# Putative sulfate transporter YPR003C (YPR003C), Saccharomyces cerevisiae

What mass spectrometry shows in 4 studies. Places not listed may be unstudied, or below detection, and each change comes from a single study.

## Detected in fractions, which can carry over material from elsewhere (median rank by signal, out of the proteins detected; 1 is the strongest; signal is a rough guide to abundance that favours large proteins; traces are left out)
cultured cells, vacuolar membrane: rank 690 of 2600 (1 study)

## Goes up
wild-type Saccharomyces cerevisiae cells grown in SCD medium | tunicamycin (4 h) vs untreated | 2.4-fold (n=4)

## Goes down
mitochondria isolated from Saccharomyces cerevisiae YPH499 cells | 37 °C vs 23 °C in wild type | 1.7-fold (n=4)

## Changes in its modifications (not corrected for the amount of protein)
S14 phosphorylation (P53394): Saccharomyces cerevisiae wild-type cells grown in synthetic dextrose complete medium | nitrogen starvation vs exponential growth, wild type | 3.7-fold lower (n=6)